**EPB41L2 (Erythrocyte membrane protein band 4.1 like 2), Equus caballus [A0A3Q2GXY2]**

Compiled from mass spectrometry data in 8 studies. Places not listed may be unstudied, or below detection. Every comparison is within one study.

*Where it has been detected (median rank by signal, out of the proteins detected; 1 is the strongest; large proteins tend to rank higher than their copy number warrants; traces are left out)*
endometrium; rank 190 of 2000 (1 study)
myofibroblasts; rank 270 of 3200 (1 study)
deep digital flexor tendon; rank 340 of 3900 (1 study)
superficial digital flexor tendon; rank 390 of 4600 (1 study)
right ventricle; rank 420 of 4600 (1 study)
common digital extensor tendon; rank 410 of 3800 (1 study)
dental pulp; rank 230 of 880 (1 study)
left atrium; rank 480 of 3100 (3 studies, 420 to 1400)
right atrium; rank 820 of 3900 (2 studies, 340 to 1300)
left ventricle; rank 1000 of 3600 (2 studies, 510 to 1500)
articular cartilage; rank 1100 of 3000 (1 study)